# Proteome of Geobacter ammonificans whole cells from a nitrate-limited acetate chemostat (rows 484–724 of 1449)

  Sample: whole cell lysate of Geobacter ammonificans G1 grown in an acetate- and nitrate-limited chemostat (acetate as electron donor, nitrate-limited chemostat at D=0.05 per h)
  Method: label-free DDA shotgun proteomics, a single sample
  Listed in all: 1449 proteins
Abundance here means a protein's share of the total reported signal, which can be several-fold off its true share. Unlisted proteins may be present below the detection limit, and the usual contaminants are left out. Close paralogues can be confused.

| id | description | share (%) |
| --- | --- | --- |
| 45540219 | Bacteriohemerythrin | 0.024 |
| 45538601 | 1-deoxyxylulose-5-phosphate synthase thiamine-requiring FAD-requiring | 0.024 |
| 45538651 | D-arabinose 5-phosphate isomerase | 0.024 |
| 45538132 | conserved protein of unknown function | 0.024 |
| 45539392 | Elongation factor P 2 | 0.024 |
| 45538774 | 30S ribosomal subunit protein S2 | 0.024 |
| 45539494 | pyridoxine 5'-phosphate synthase | 0.024 |
| 45538592 | Ferric uptake regulator Fur family | 0.024 |
| 45539563 | Indolepyruvate oxidoreductase subunit IorB | 0.024 |
| 45538805 | Arginine--tRNA ligase | 0.024 |
| 45538104 | Two component sigma54 specific transcriptional regulator Fis family | 0.024 |
| 45539222 | Glucose-6-phosphate isomerase | 0.023 |
| 45539679 | Thiol:disulfide interchange protein DsbL | 0.023 |
| 45540357 | Argininosuccinate lyase | 0.023 |
| 45537849 | DivIVA family protein | 0.023 |
| 45540159 | Elongation factor P 1 | 0.023 |
| 45537778 | Outer membrane efflux protein (modular protein) | 0.023 |
| 45539025 | conserved exported protein of unknown function | 0.023 |
| 45538152 | S-methyl-5'-thioadenosine phosphorylase | 0.023 |
| 45538528 | 50S ribosomal subunit protein L22 | 0.023 |
| 45539661 | conserved exported protein of unknown function | 0.023 |
| 45537777 | conserved protein of unknown function | 0.023 |
| 45540432 | Mutual gliding-motility protein MglA | 0.023 |
| 45540086 | Tetratricopeptide TPR_2 repeat protein | 0.023 |
| 45538898 | 30S ribosomal protein S18 | 0.023 |
| 45538662 | Anthranilate phosphoribosyltransferase | 0.023 |
| 45540532 | thioredoxin reductase FAD/NAD(P)-binding | 0.023 |
| 45539085 | phenylacetyl-CoA ligase | 0.023 |
| 45538383 | Alpha/beta hydrolase fold | 0.023 |
| 45540351 | Ornithine carbamoyltransferase | 0.023 |
| 45538427 | conserved protein of unknown function | 0.022 |
| 45538724 | Response regulator receiver modulated CheW protein | 0.022 |
| 45539635 | glutamine synthetase | 0.022 |
| 45538667 | CRISPR-associated helicase Cas3 | 0.022 |
| 45539141 | Cyclic di-GMP phosphodiesterase response regulator RpfG | 0.022 |
| 45540036 | exported protein of unknown function | 0.022 |
| 45540252 | conserved exported protein of unknown function | 0.022 |
| 45540001 | Polysaccharide deacetylase | 0.022 |
| 45537923 | Flagellar motor switch protein FliG | 0.022 |
| 45538441 | NADPH-dependent FMN reductase | 0.021 |
| 45538739 | fragment of bifunctional protein | 0.021 |
| 45537884 | Single-stranded DNA-binding protein | 0.021 |
| 45539453 | protein chain initiation factor IF-3 | 0.021 |
| 45538133 | 2-nitropropane dioxygenase NPD | 0.021 |
| 45537874 | putative oxidoreductase | 0.021 |
| 45539790 | fused response regulator of ato opeon in two-component system with AtoS: response regulator | 0.021 |
| 45539482 | Diguanylate phosphodiesterase | 0.021 |
| 45540079 | Outer membrane efflux protein | 0.021 |
| 45538131 | conserved exported protein of unknown function | 0.021 |
| 45537843 | Amino acid-binding ACT domain protein | 0.021 |
| 45538138 | Peptidase M16 domain protein | 0.021 |
| 45540324 | Sulfate adenylyltransferase subunit 1 | 0.021 |
| 45539713 | 6-carboxy-5 6 7 8-tetrahydropterin synthase | 0.021 |
| 45538768 | 1-deoxy-D-xylulose 5-phosphate reductoisomerase | 0.021 |
| 45538519 | 30S ribosomal subunit protein S7 | 0.021 |
| 45537933 | Flagellar motor switch protein FliM | 0.02 |
| 45540255 | Pyruvate dehydrogenase (Acetyl-transferring) | 0.02 |
| 45540150 | 10-formyltetrahydrofolate:L-methionyl-tRNA(fMet) N-formyltransferase | 0.02 |
| 45537958 | conserved protein of unknown function | 0.02 |
| 45540349 | protein of unknown function | 0.02 |
| 45538268 | conserved protein of unknown function | 0.02 |
| 45539537 | 1-deoxyxylulose-5-phosphate synthase thiamine-requiring FAD-requiring | 0.02 |
| 45539040 | Uncharacterized HIT-like protein aq_141 | 0.02 |
| 45538550 | 30S ribosomal subunit protein S4 | 0.02 |
| 45540329 | Extracellular ligand-binding receptor | 0.02 |
| 45537891 | Nitrate reductase | 0.02 |
| 45540089 | Chorismate synthase | 0.02 |
| 45537824 | Molybdenum transport protein ModE | 0.02 |
| 45540393 | ATP synthase subunit b | 0.02 |
| 45539624 | K(+)-insensitive pyrophosphate-energized proton pump | 0.02 |
| 45539059 | Redoxin domain protein | 0.02 |
| 45538661 | Response regulator receiver protein | 0.02 |
| 45539154 | conserved protein of unknown function | 0.02 |
| 45538347 | conserved protein of unknown function | 0.02 |
| 45538039 | conserved protein of unknown function | 0.02 |
| 45539487 | 6-phosphofructokinase I | 0.02 |
| 45538390 | Twitching mobility protein | 0.02 |
| 45539243 | Protein DfrA | 0.02 |
| 45539122 | putative signal transduction protein | 0.02 |
| 45539541 | Extracellular solute-binding protein family 3 | 0.02 |
| 45538362 | Hydrogenase nickel incorporation protein HypB | 0.019 |
| 45540523 | putative flagellum biosynthesis repressor protein FlbT 1 | 0.019 |
| 45539106 | PBS lyase HEAT domain protein repeat-containing protein | 0.019 |
| 45539058 | Octaprenyl-diphosphate synthase | 0.019 |
| 45537868 | protein of unknown function | 0.019 |
| 45540558 | protein of unknown function | 0.019 |
| 45538494 | Histidinol dehydrogenase | 0.019 |
| 45538235 | Glycolate oxidase subunit GlcD | 0.019 |
| 45539562 | phenylacetyl-CoA ligase | 0.019 |
| 45537865 | protein of unknown function | 0.019 |
| 45539449 | Phenylalanine--tRNA ligase beta subunit | 0.019 |
| 45538181 | Peptidyl-prolyl cis-trans isomerase | 0.018 |
| 45539979 | Metal dependent phosphohydrolase | 0.018 |
| 45537932 | Flagellar basal body-associated protein FliL | 0.018 |
| 45540536 | conserved membrane protein of unknown function | 0.018 |
| 45538456 | Histidinol-phosphate aminotransferase | 0.018 |
| 45538857 | membrane-associated Zn-dependent endopeptidase | 0.018 |
| 45538326 | Nitroreductase | 0.018 |
| 45538557 | ATP-dependent dethiobiotin synthetase BioD | 0.018 |
| 45538811 | Creatinase | 0.018 |
| 45540451 | FMN-binding protein | 0.018 |
| 45540099 | Glutamyl-tRNA(Gln) amidotransferase subunit A | 0.018 |
| 45539149 | protein of unknown function | 0.018 |
| 45538637 | Thiol:disulfide interchange protein DsbC | 0.017 |
| 45540068 | putative glycine dehydrogenase (decarboxylating) subunit 1 | 0.017 |
| 45539086 | CMP/dCMP deaminase zinc-binding | 0.017 |
| 45537771 | Transcriptional regulator TraR/DksA family | 0.017 |
| 45539137 | protein of unknown function | 0.017 |
| 45539064 | putative Lipoprotein | 0.017 |
| 45538113 | 1 4-dihydroxy-6-naphtoate synthase | 0.017 |
| 45540093 | Phospho-2-dehydro-3-deoxyheptonate aldolase | 0.017 |
| 45540090 | putative inorganic polyphosphate/ATP-NAD kinase | 0.017 |
| 45538233 | HAD-superfamily hydrolase subfamily IA variant 3 | 0.017 |
| 45538041 | conserved protein of unknown function | 0.017 |
| 45537882 | GAF sensor signal transduction histidine kinase | 0.017 |
| 45540519 | GAF sensor signal transduction histidine kinase | 0.017 |
| 45540518 | cysteinyl-tRNA synthetase | 0.017 |
| 45539855 | conserved protein of unknown function | 0.017 |
| 45540278 | Type IV pilin | 0.017 |
| 45538527 | 30S ribosomal protein S19 | 0.017 |
| 45538154 | Tetratricopeptide TPR_2 repeat protein | 0.017 |
| 45540511 | tRNA-specific 2-thiouridylase MnmA | 0.017 |
| 45538426 | Erythromycin biosynthesis sensory transduction protein EryC1 | 0.017 |
| 45538552 | 50S ribosomal subunit protein L17 | 0.017 |
| 45538216 | TPR repeat-containing protein | 0.016 |
| 45539493 | phosphoglucosamine mutase | 0.016 |
| 45538875 | Valine--tRNA ligase | 0.016 |
| 45539509 | 50S ribosomal protein L19 | 0.016 |
| 45539241 | DNA-directed RNA polymerase subunit omega | 0.016 |
| 45538074 | Protein TolB | 0.016 |
| 45537862 | UDP-glucose 4-epimerase | 0.016 |
| 45539561 | Amino acid-binding ACT domain protein | 0.016 |
| 45539621 | L-allo-threonine dehydrogenase NAD(P)-binding | 0.016 |
| 45538508 | 50S ribosomal protein L33 | 0.016 |
| 45540395 | Sporulation initiation inhibitor protein Soj | 0.016 |
| 45539897 | O-acetylhomoserine/O-acetylserine sulfhydrylase | 0.016 |
| 45539468 | Type II secretory pathway component PulC-like protein | 0.016 |
| 45539272 | PAS/PAC sensor signal transduction histidine kinase (modular protein) | 0.016 |
| 45539759 | conserved exported protein of unknown function | 0.016 |
| 45540429 | D-ribulose-5-phosphate 3-epimerase | 0.016 |
| 45540042 | Metal dependent phosphohydrolase | 0.016 |
| 45538252 | conserved protein of unknown function | 0.015 |
| 45540580 | Phosphoglucomutase | 0.015 |
| 45539066 | conserved protein of unknown function | 0.015 |
| 45540609 | Signal recognition particle receptor FtsY | 0.015 |
| 45538166 | porphobilinogen synthase | 0.015 |
| 45540387 | ATP synthase epsilon chain | 0.015 |
| 45538890 | Coenzyme F390 synthetase | 0.015 |
| 45539160 | Response regulator receiver protein | 0.015 |
| 45539824 | NAD-reducing hydrogenase HoxS subunit beta | 0.015 |
| 45540217 | Glycogen synthase 1 | 0.015 |
| 45538495 | ATP phosphoribosyltransferase 2 | 0.015 |
| 45537977 | conserved exported protein of unknown function | 0.015 |
| 45538435 | GDP-D-mannose dehydratase NAD(P)-binding | 0.015 |
| 45539536 | geranyltranstransferase | 0.015 |
| 45538955 | ATP-dependent Clp protease proteolytic subunit (Endopeptidase Clp) (Caseinolytic protease) (Protease Ti) (Heat shock protein F21.5) | 0.015 |
| 45538573 | Putative 5'(3')-deoxyribonucleotidase (modular protein) | 0.015 |
| 45538555 | Nitrogen assimilation regulatory protein NtrX | 0.015 |
| 45538726 | conserved protein of unknown function | 0.014 |
| 45538163 | Ribonuclease G | 0.014 |
| 45538741 | Histidine kinase | 0.014 |
| 45539197 | carbamoyl phosphate synthetase small subunit glutamine amidotransferase | 0.014 |
| 45540271 | UDP-2-acetamido-2-deoxy-3-oxo-D-glucuronate aminotransferase | 0.014 |
| 45537925 | flagellum-specific ATP synthase | 0.014 |
| 45537869 | protein of unknown function | 0.014 |
| 45539097 | glutamyl-tRNA synthetase | 0.014 |
| 45538546 | Adenylate kinase (fragment) | 0.014 |
| 45540347 | Acetylglutamate kinase | 0.014 |
| 45538421 | conserved protein of unknown function | 0.014 |
| 45538413 | conserved exported protein of unknown function | 0.014 |
| 45538159 | Response regulator receiver sensor signal transduction histidine kinase | 0.014 |
| 45540267 | Nucleotidyl transferase | 0.014 |
| 45539865 | nicotinate-nucleotide dimethylbenzimidazole-P phophoribosyl transferase | 0.014 |
| 45539465 | Chorismate mutase | 0.014 |
| 45539693 | peptide chain release factor RF-3 | 0.014 |
| 45539656 | O-methyltransferase family 2 | 0.014 |
| 45540547 | Protein YrdA | 0.014 |
| 45539542 | Histidine--tRNA ligase | 0.014 |
| 45539238 | FAD-dependent pyridine nucleotide-disulphide oxidoreductase | 0.014 |
| 45538753 | Methylated-DNA--protein-cysteine methyltransferase | 0.014 |
| 45539583 | Protein translocase subunit SecF | 0.014 |
| 45539021 | protein of unknown function | 0.014 |
| 45540326 | putative carbonic anhydrase YvdA | 0.014 |
| 45539230 | Subtilisin-like serine protease P4 | 0.014 |
| 45538716 | adenine phosphoribosyltransferase | 0.014 |
| 45540153 | Metal dependent phosphohydrolase | 0.014 |
| 45539477 | putative General secretion pathway protein L | 0.014 |
| 45540595 | Nucleoid-associated protein PTH_0052 | 0.014 |
| 45538097 | TonB-dependent receptor plug | 0.013 |
| 45538289 | D-sedoheptulose 7-phosphate isomerase | 0.013 |
| 45539846 | 3-hydroxybutyryl-CoA dehydratase | 0.013 |
| 45538648 | Lipopolysaccharide transport periplasmic protein LptA | 0.013 |
| 45537858 | CDP-glycerol:poly(Glycerophosphate)glycerophosph otransferase (modular protein) | 0.013 |
| 45538100 | Radical SAM domain protein | 0.013 |
| 45540433 | Roadblock/LC7 family protein | 0.013 |
| 45539118 | MOSC domain containing protein (fragment) | 0.013 |
| 45538372 | Protein-disulfide isomerase | 0.013 |
| 45540087 | 3-dehydroquinate synthase | 0.013 |
| 45539605 | fumarate hydratase (fumarase C) aerobic Class II | 0.013 |
| 45538902 | Nitrilase/cyanide hydratase and apolipoprotein N-acyltransferase | 0.013 |
| 45539144 | Histidine kinase | 0.013 |
| 45539098 |  | 0.013 |
| 45539633 | Tryptophan--tRNA ligase | 0.013 |
| 45538985 | Iron (Metal) dependent repressor DtxR family | 0.013 |
| 45538141 | PpiC-type peptidyl-prolyl cis-trans isomerase | 0.013 |
| 45538321 | putative nicotinate-nucleotide pyrophosphorylase [carboxylating] | 0.013 |
| 45540405 | methylglyoxal synthase | 0.013 |
| 45537861 | UDP-galactopyranose mutase | 0.013 |
| 45538487 | putative pyruvate phosphate dikinase regulatory protein | 0.013 |
| 45539129 | Ribonuclease PH | 0.013 |
| 45540569 | 50S ribosomal subunit protein L21 | 0.013 |
| 45538808 | NAD-dependent epimerase/dehydratase | 0.013 |
| 45538880 | Type IV pilus assembly PilZ | 0.012 |
| 45539794 | asparaginyl tRNA synthetase | 0.012 |
| 45537863 | Glycosyl transferase family 2 (fragment) | 0.012 |
| 45540391 | ATP synthase subunit delta | 0.012 |
| 45538865 | conserved exported protein of unknown function | 0.012 |
| 45538221 | Cobalamin (Vitamin B12) biosynthesis CbiX protein | 0.012 |
| 45538286 | RNA-binding protein Hfq | 0.012 |
| 45539192 | transcription elongation factor | 0.012 |
| 45540072 | Metal dependent phosphohydrolase | 0.012 |
| 45538851 | Carbonic anhydrase | 0.012 |
| 45539849 | Pyrroline-5-carboxylate reductase | 0.012 |
| 45538977 | Cytochrome c oxidase coo3-type synthesis factor | 0.012 |
| 45539191 | conserved protein of unknown function | 0.012 |
| 45540515 | conserved protein of unknown function | 0.012 |
| 45539497 | Response regulator receiver protein | 0.012 |
| 45538798 | Phosphoesterase RecJ domain protein | 0.012 |
| 45537888 | Transcription elongation factor GreB | 0.012 |
| 45539516 | SirA family protein | 0.012 |
| 45539070 | conserved exported protein of unknown function | 0.012 |
| 45538064 | Phosphomethylpyrimidine synthase 2 | 0.012 |
| 45538319 | conserved protein of unknown function | 0.012 |
| 45539375 | N-acetylmuramoyl-L-alanine amidase | 0.012 |
| 45540263 | conserved protein of unknown function | 0.012 |
| 45539254 | PAS domain S-box/diguanylate cyclase (GGDEF) domain-containing protein (fragment) | 0.012 |
| 45538733 | putative type IV pilus assembly protein PilP | 0.012 |
| 45540151 | peptide deformylase | 0.012 |
| 45540279 | Type II protein secretion protein-like protein | 0.012 |
| 45540469 | NADPH-dependent FMN reductase | 0.011 |
| 45538888 | Coenzyme F390 synthetase | 0.011 |